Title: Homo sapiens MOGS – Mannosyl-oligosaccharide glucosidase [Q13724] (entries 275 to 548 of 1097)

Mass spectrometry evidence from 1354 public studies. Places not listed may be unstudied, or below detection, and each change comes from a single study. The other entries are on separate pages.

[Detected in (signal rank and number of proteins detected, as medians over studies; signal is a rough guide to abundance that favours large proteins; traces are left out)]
iPSC-derived midbrain progenitor cells; rank 1100 of 6700 (1 study)
SCC-25 cells; rank 780 of 3300 (1 study)
hTERT RPE-1 cells; rank 1200 of 7100 (3 studies, 850 to 1800)
keratinocytes; rank 880 of 4100 (6 studies, 330 to 1500)
GAMG cells; rank 1200 of 7000 (2 studies, 880 to 1500)
SCC13 cells; rank 920 of 4400 (1 study)
A2780 cells; rank 1200 of 7300 (3 studies, 800 to 3500)
small airway; rank 720 of 2600 (1 study)
tumor; rank 1100 of 6200 (1 study)
peripheral blood mononuclear cells; rank 1100 of 5900 (5 studies, 250 to 2400)
bronchial epithelial cells; rank 970 of 4600 (2 studies, 660 to 1300)
MKL-1 cells (Homo sapiens with Merkel cell polyomavirus); rank 890 of 3900 (1 study)
WM239A cells; rank 1200 of 7200 (1 study)
iPSC-derived neural cells; rank 1300 of 8300 (1 study)
hTERT-BJ-5ta fibroblasts; rank 690 of 2300 (1 study)
MM6 cells; rank 1100 of 5900 (1 study)
DLD-1 cells; rank 930 of 4200 (8 studies, middle half 920 to 1100)
AGS cells; rank 1000 of 5300 (3 studies, 1000 to 1400)
SH-SY5Y cells; rank 1200 of 7300 (14 studies, middle half 1000 to 1600)
Ewing sarcoma cells; rank 1200 of 7300 (1 study)
olfactory neuroepithelial cells; rank 780 of 2900 (1 study)
Panc 10.05 cells; rank 1100 of 5500 (1 study)
CD4+CCR6+ T cells; rank 1000 of 5000 (1 study)
nasal epithelium ALI culture (Homo sapiens with Severe acute respiratory syndrome coronavirus 2); rank 960 of 4300 (1 study)
ARPE-19 cells; rank 1200 of 6600 (2 studies, 1100 to 1200)
giant cell tumor of bone cells; rank 1200 of 7000 (1 study)
prostate; rank 1000 of 4700 (2 studies, 530 to 1500)
U2OS cells; rank 1000 of 4800 (20 studies, middle half 650 to 1200)
SK-N-SH cells (Homo sapiens with Severe acute respiratory syndrome coronavirus 2); rank 1000 of 4600 (1 study)
A673 cells; rank 1100 of 5900 (2 studies, 1000 to 1200)
Ishikawa cells; rank 1100 of 5400 (2 studies, 940 to 1200)
A375 cells; rank 1100 of 5800 (15 studies, middle half 760 to 1400)
iPSC-derived podocytes; rank 860 of 3400 (1 study)
cancer-associated fibroblasts; rank 1200 of 6700 (2 studies, 1100 to 1300)
CD8+ CAR-T cells; rank 1200 of 6400 (1 study)
naive T cells; rank 1100 of 5400 (1 study)
endometrium; rank 930 of 4000 (1 study)
honeycomb cyst airway; rank 880 of 3500 (1 study)
myoblasts (Homo sapiens with Zika virus); rank 850 of 3300 (1 study)
PC-3 cells; rank 1100 of 5800 (10 studies, middle half 970 to 1200)
OCI-AML2 cells; rank 1100 of 5200 (2 studies, 1000 to 1100)
pancreatic tumor; rank 1100 of 5100 (4 studies, 930 to 1600)
kidney organoids; rank 930 of 3800 (2 studies, 500 to 1300)
HAP1 cells; rank 1300 of 7100 (11 studies, middle half 960 to 1400)
RPE1 cells; rank 830 of 3000 (5 studies, 670 to 1600)
BT-20 cells; rank 1200 of 6000 (2 studies, 1100 to 1200)
QBI-293 cells; rank 1300 of 7000 (1 study)
thoracic aorta; rank 1200 of 6800 (1 study)
decidua; rank 660 of 1900 (1 study)
SF188 cells; rank 790 of 2800 (1 study)
transplanted colon organoids; rank 1000 of 4700 (1 study)
CD4+ T cells; rank 1300 of 7700 (3 studies, 720 to 1300)
Flp-In T-REx 293 cells; rank 1400 of 8300 (1 study)
NCI-H838 cells; rank 850 of 3100 (1 study)
dermal fibroblasts; rank 1100 of 5300 (10 studies, middle half 660 to 1300)
brainstem organoids; rank 830 of 3000 (1 study)
exocrine pancreas parenchyma; rank 750 of 2500 (1 study)
THP-1 cells (Homo sapiens with Mycobacterium marinum); rank 840 of 3100 (1 study)
293T cells (Homo sapiens with Severe acute respiratory syndrome coronavirus 2); rank 1300 of 7600 (1 study)
intervertebral disc (Homo sapiens with Mycobacterium tuberculosis); rank 570 of 1400 (1 study)
blood neutrophils; rank 960 of 3900 (8 studies, middle half 770 to 1100)
osteosarcoma cells; rank 1300 of 7100 (1 study)
pluripotent stem cell-derived neurons; rank 980 of 4100 (1 study)
iPSC-derived neuronal cells; rank 1300 of 7600 (1 study)
BT40 cells; rank 1000 of 4600 (1 study)
lymphoblastoid cells; rank 930 of 3600 (2 studies, 840 to 1000)
HL-60 cells; rank 1000 of 4600 (6 studies, 400 to 3000)
sputum; rank 780 of 2600 (1 study)
rectal cancer; rank 980 of 4000 (1 study)
Merkel cell carcinoma xenograft tumor (Homo sapiens with Mus musculus); rank 1600 of 11000 (1 study)
iPSC-derived neurons; rank 1300 of 6900 (5 studies, 580 to 2100)
cerebral organoids; rank 1100 of 5400 (9 studies, middle half 830 to 1500)
carotid artery; rank 720 of 2200 (1 study)
HPAC cells; rank 1200 of 6100 (1 study)
NT2-D1 cells; rank 1100 of 4800 (1 study)
NCI-H2030 cells; rank 1200 of 5600 (2 studies, 1100 to 1200)
LNCaP AI cells; rank 1300 of 6700 (1 study)
monocyte-derived macrophages; rank 1000 of 4300 (9 studies, middle half 930 to 1300)
mature scar; rank 580 of 1400 (1 study)
MCF7 cells; rank 1100 of 4600 (33 studies, middle half 690 to 1500)
nasal epithelium ALI culture; rank 1000 of 4300 (1 study)
UT-7 cells; rank 1200 of 5900 (1 study)
LGG275 astrocytoma cells; rank 1100 of 5300 (1 study)
lung alveoli; rank 640 of 1700 (1 study)
SUM159PT cells; rank 1200 of 5600 (6 studies, 280 to 2600)
HFF-1 cells; rank 1100 of 4700 (4 studies, 1000 to 1500)
HLE-B3 cells; rank 1100 of 4600 (1 study)
MOLM-13 cells; rank 1100 of 4800 (4 studies, 570 to 2700)
skin fibroblasts; rank 1000 of 4300 (8 studies, middle half 800 to 1600)
OCI-AML5 cells; rank 1200 of 5900 (1 study)
U251 cells; rank 1200 of 5400 (3 studies, 790 to 2100)
CuFi-5 cells; rank 960 of 3700 (1 study)
SD-1 cells; rank 1200 of 5700 (1 study)
SeAx cells; rank 930 of 3500 (1 study)
VL-17A cells; rank 1200 of 6100 (1 study)
H460 cells; rank 1100 of 4800 (2 studies)
pancreatic stellate cells; rank 1000 of 4200 (1 study)
brown adipocytes; rank 880 of 3100 (1 study)
KM12L4a cells; rank 1200 of 5600 (1 study)
bone marrow stromal cells; rank 850 of 2800 (2 studies, 620 to 1100)
MFM223 and MDA-MB-231 cells; rank 1300 of 6900 (1 study)
conventional CD4+ T cells; rank 880 of 3000 (1 study)
SW620 cells; rank 1300 of 6700 (4 studies, 1200 to 1600)
OCI-AML3 cells; rank 1100 of 4300 (3 studies, 970 to 1200)
T24 cells; rank 1200 of 5700 (3 studies, 1100 to 1300)
SW480 and SW620 cells; rank 970 of 3700 (1 study)
colon goblet cells; rank 1300 of 6800 (1 study)
U1 cells (Homo sapiens with Human immunodeficiency virus 1); rank 1300 of 6400 (1 study)
Huh7 cells (Homo sapiens with Severe acute respiratory syndrome coronavirus 2); rank 1200 of 5900 (2 studies, 1100 to 1300)
MV4-11 cells; rank 1300 of 6300 (6 studies, 940 to 1900)
MDA-MB-415 cells; rank 1000 of 4000 (1 study)
RERF-LC-KJ cells; rank 920 of 3300 (1 study)
intermediate monocytes; rank 1000 of 4100 (1 study)
pancreatic tumor epithelium; rank 920 of 3200 (1 study)
KBM-7 cells; rank 1400 of 7500 (1 study)
skull; rank 1100 of 4200 (2 studies, 990 to 1100)
glomerulus; rank 880 of 2900 (2 studies, 800 to 970)
HEK293 cells; rank 1300 of 5900 (49 studies, middle half 940 to 1800)
SET-2 cells; rank 1300 of 5900 (1 study)
VCaP cells; rank 1300 of 6300 (2 studies, 950 to 1600)
MCF10A cells; rank 1200 of 5600 (9 studies, middle half 1200 to 1300)
Panc-1 cells; rank 1300 of 6200 (6 studies, 320 to 2500)
C-28/I2 cells; rank 1000 of 3800 (1 study)
HEK293A cells; rank 1100 of 4400 (1 study)
BJ-5ta cells; rank 1300 of 6400 (1 study)
A549 cells (Homo sapiens with Simian adenovirus Y25 with Severe acute respiratory syndrome coronavirus 2); rank 1300 of 6400 (1 study)
KG-1 cells; rank 1300 of 6000 (1 study)
N/TERT keratinocytes; rank 1100 of 4700 (1 study)
293T cells; rank 1200 of 5400 (2 studies, 1200 to 1300)
MNT-1 cells; rank 1300 of 5800 (2 studies, 610 to 1900)
lung; rank 970 of 3400 (9 studies, middle half 760 to 1500)
low-density neutrophils; rank 950 of 3200 (1 study)
colon mucosa; rank 1100 of 4200 (3 studies, 960 to 1200)
coronary artery smooth muscle cells; rank 1000 of 3600 (2 studies, 720 to 1300)
CD4+ CAR-T cells; rank 1200 of 5100 (1 study)
mesangial cells; rank 1400 of 6800 (1 study)
NT2 cells; rank 1300 of 6100 (2 studies, 1100 to 1500)
iPSC-derived cortical neurons; rank 1200 of 5500 (2 studies, 810 to 1700)
skin; rank 1000 of 3700 (7 studies, 820 to 2400)
SKM-1 cells; rank 1300 of 6000 (1 study)
memory T cells; rank 1300 of 5500 (1 study)
stem cell-derived cardiomyocyte aggregates; rank 1100 of 4000 (1 study)
iPSC-derived macrophages; rank 1100 of 4500 (4 studies, 700 to 1300)
iPSC-derived myoblasts; rank 1300 of 5700 (1 study)
iPSC-derived astrocytes (Homo sapiens with JC polyomavirus); rank 1500 of 7600 (1 study)
LS1034 cells; rank 1500 of 7900 (1 study)
cultured breast cell line; rank 1400 of 6900 (1 study)
THP-1 macrophages; rank 1200 of 4800 (8 studies, middle half 990 to 1500)
melanoma; rank 1500 of 7300 (3 studies, 790 to 3100)
thyroid; rank 780 of 2100 (2 studies, 730 to 840)
fibroblastic foci; rank 770 of 2000 (2 studies, 520 to 1000)
cardiac microtissue; rank 990 of 3300 (1 study)
hESC-derived organoids; rank 1500 of 7200 (1 study)
pluripotent stem cells; rank 1300 of 5600 (1 study)
HCC38 cells; rank 540 of 960 (1 study)
meibomian gland carcinoma cells; rank 1100 of 3800 (1 study)
microglia; rank 1500 of 7200 (1 study)
induced neurons; rank 1300 of 5900 (5 studies, 1100 to 4100)
cartilage chondrocytes; rank 970 of 3100 (1 study)
MO3.13 cells; rank 860 of 2400 (2 studies, 840 to 880)
MDA-MB-231-LM2 cells; rank 1300 of 5600 (1 study)
LX-2 cells; rank 1500 of 7300 (2 studies, 1300 to 1700)
regulatory T cells; rank 980 of 3100 (1 study)
midbrain organoids; rank 1400 of 6300 (1 study)
MRC-5 cells (Homo sapiens with Simian adenovirus Y25 with Severe acute respiratory syndrome coronavirus 2); rank 1400 of 5900 (1 study)
SK-N-SH cells; rank 1000 of 3300 (1 study)
Huh7 cells (Homo sapiens with Dengue virus); rank 760 of 1800 (1 study)
MRC-5 cells; rank 1400 of 5900 (1 study)
THP-1 cells; rank 1200 of 4400 (17 studies, middle half 1100 to 2200)
HT-1080 cells; rank 1300 of 5000 (5 studies, 560 to 1800)
iPS cells; rank 1000 of 3400 (5 studies, 870 to 1200)
iPSC-derived retinal pigment epithelium; rank 1600 of 7600 (1 study)
HCT116 cells; rank 1400 of 5700 (29 studies, middle half 1100 to 1800)
anterior lens capsule; rank 1300 of 5500 (1 study)
HFF-1 cells (Homo sapiens with Monkeypox virus); rank 990 of 3000 (1 study)
iPSC-derived midbrain dopaminergic neurons; rank 1500 of 6800 (2 studies, 1200 to 1800)
Huh1 cells; rank 1400 of 5900 (2 studies, 970 to 1800)
K562 cells; rank 1400 of 6000 (22 studies, middle half 1100 to 1900)
teratoma; rank 1100 of 3400 (1 study)
kidney cortex; rank 1200 of 4600 (2 studies, 1100 to 1400)
ovarian clear cell carcinoma cells; rank 1400 of 6100 (1 study)
MDA-MB-468 cells; rank 1400 of 5600 (5 studies, 1000 to 1500)
adipose tissue mast cells; rank 990 of 3000 (1 study)
patient-derived glioblastoma cells; rank 1200 of 4100 (1 study)
imBMEP-A cells; rank 1100 of 3500 (1 study)
skin organoid epidermis; rank 1500 of 7100 (1 study)
paraganglioma; rank 1100 of 3500 (1 study)
aortic valve; rank 1100 of 3800 (1 study)
embryoid bodies; rank 1600 of 7200 (1 study)
HFFF-TERT fibroblasts (Homo sapiens with Human betaherpesvirus 5); rank 1500 of 7000 (2 studies, 1200 to 1800)
colorectal tumor; rank 1200 of 4000 (5 studies, 880 to 1800)
SNU-C5 cells (Homo sapiens with Escherichia coli); rank 1800 of 9100 (1 study)
CD34+ hematopoietic stem/progenitor cells; rank 1500 of 7000 (1 study)
MelJuSo cells; rank 1300 of 5000 (2 studies, 910 to 1700)
RKO cells; rank 1400 of 5600 (8 studies, middle half 1200 to 1600)
glomeruli; rank 1100 of 3800 (2 studies, 960 to 1300)
iris; rank 980 of 2800 (1 study)
neural progenitor cells; rank 1500 of 6500 (4 studies, 990 to 2200)
iPSC-derived dopaminergic neurons; rank 1700 of 8800 (1 study)
CD3+ T cells; rank 1000 of 3100 (1 study)
air-liquid interface bronchial epithelial cultures (Homo sapiens with Rhinovirus C); rank 820 of 1900 (1 study)
liver microtissues; rank 680 of 1300 (1 study)
intestine; rank 910 of 2400 (2 studies, 350 to 1500)
skin mast cells; rank 1000 of 2900 (1 study)
carotid atherosclerotic plaque; rank 1200 of 4400 (1 study)
NCI-H1975 cells; rank 1400 of 5500 (2 studies, 1000 to 1800)
U937 cells; rank 1400 of 5800 (5 studies, 1300 to 1500)
mature monocyte-derived dendritic cells (Homo sapiens with human herpesvirus 2); rank 1200 of 3800 (1 study)
LNCaP cells; rank 1500 of 6100 (6 studies, 780 to 2200)
LM2 cells; rank 1600 of 7400 (1 study)
MDA-MB-231 cells; rank 1300 of 4700 (35 studies, middle half 950 to 1700)
22Rv1 cells; rank 1300 of 5100 (9 studies, middle half 1000 to 1400)
BT12 cells; rank 920 of 2400 (1 study)
breast; rank 970 of 2600 (5 studies, 510 to 1300)
pheochromocytoma cells; rank 1100 of 3600 (1 study)
92-1 cells; rank 1000 of 2900 (1 study)
OSU-CLL cells; rank 550 of 840 (1 study)
thyroid gland; rank 1200 of 4100 (2 studies, 1100 to 1400)
differentiated neurons; rank 1100 of 3200 (1 study)
HaCaT cells; rank 1400 of 5800 (5 studies, 1300 to 2200)
EA.hy926 cells; rank 1700 of 7900 (2 studies, 1300 to 2000)
SKOV3-IP1 cells; rank 1500 of 6300 (1 study)
skeletal muscle myotubes; rank 1100 of 3400 (2 studies, 840 to 1400)
sonicate fluid; rank 1000 of 2700 (1 study)
DKFZ-BT40 cells; rank 1400 of 5600 (1 study)
occipital artery; rank 1200 of 4200 (1 study)
head and neck squamous cell carcinoma tumor; rank 1800 of 9200 (1 study)
PeTa cells; rank 1200 of 3700 (1 study)
ovary; rank 1200 of 3600 (2 studies, 1100 to 1200)
mature monocyte-derived dendritic cells (Homo sapiens with human herpesvirus 1); rank 1200 of 3800 (1 study)
2102Ep cells; rank 1100 of 3200 (1 study)
A549-ACE2 cells (Homo sapiens with Severe acute respiratory syndrome-related coronavirus); rank 1500 of 5700 (1 study)
myoblasts; rank 1000 of 2700 (2 studies, 920 to 1100)
SK-MEL-147 cells; rank 1700 of 8000 (1 study)
gingival epithelial cells; rank 660 of 1100 (1 study)
monocyte-derived mature dendritic cells (Homo sapiens with Human alphaherpesvirus 1); rank 1200 of 3900 (1 study)
NALM-6 cells; rank 1800 of 8100 (1 study)
HEK293 Flp-In cells; rank 1800 of 8400 (1 study)
colon; rank 1300 of 4400 (7 studies, 780 to 2600)
mature monocyte-derived dendritic cells; rank 1200 of 3800 (1 study)
JHOC-5 cells; rank 1600 of 6900 (2 studies, 1300 to 2000)
RS4;11 cells; rank 1500 of 5800 (1 study)
hepatic progenitor cells; rank 1200 of 3400 (1 study)
monocyte-derived mature dendritic cells (Homo sapiens with Human alphaherpesvirus 2); rank 1200 of 3900 (1 study)
LM3 cells; rank 1400 of 5300 (1 study)
T cells; rank 1300 of 4200 (6 studies, 1200 to 2000)
SK-OV-3 cells; rank 1300 of 4400 (4 studies, 1100 to 2300)
blood; rank 1200 of 3400 (1 study)
Capan-2 cells; rank 1400 of 4900 (1 study)
HBEC3-KT cells; rank 1400 of 4600 (1 study)
SNU-C5 cells; rank 1800 of 8000 (1 study)
WPMY-1 cells; rank 1100 of 3100 (1 study)
tumor-associated macrophages; rank 1400 of 4700 (2 studies, 990 to 1800)
LPS141 cells; rank 1600 of 6600 (1 study)
SK-N-BE(2) cells; rank 1600 of 6600 (2 studies, 1500 to 1700)
Ewing sarcoma xenograft tumors (Homo sapiens with Mus musculus); rank 1500 of 5600 (1 study)
foreskin fibroblasts; rank 1100 of 3000 (3 studies, 880 to 1400)
RD cells (Homo sapiens with Enterovirus A71); rank 1000 of 2600 (1 study)
RPTEC/TERT1 cells; rank 1300 of 4000 (1 study)
brain organoids (Homo sapiens with Oropouche virus); rank 1500 of 5200 (1 study)
monocyte-derived mature dendritic cells; rank 1300 of 3900 (1 study)
pancreatic cancer cell lines; rank 1200 of 3500 (1 study)
Hs 578T cells; rank 1500 of 5600 (2 studies, 860 to 2200)
T-ALL cells; rank 1800 of 7500 (1 study)
HEK293T cells; rank 1500 of 5400 (43 studies, middle half 1000 to 1800)
heart; rank 1300 of 4200 (3 studies, 1200 to 2000)
CD8+ T cell clones; rank 1100 of 2800 (1 study)
SK-N-SH cells (Homo sapiens with Japanese encephalitis virus); rank 1200 of 3200 (1 study)
kidney tubulointerstitium; rank 1700 of 6800 (1 study)
small intestine epithelium; rank 620 of 890 (1 study)
stem cell-derived islets; rank 1400 of 4700 (1 study)
embryonic stem cells; rank 1800 of 7100 (6 studies, 720 to 2400)
SNU-387 cells; rank 1700 of 6300 (2 studies, 1300 to 2000)
ES-2 cells; rank 1500 of 4800 (1 study)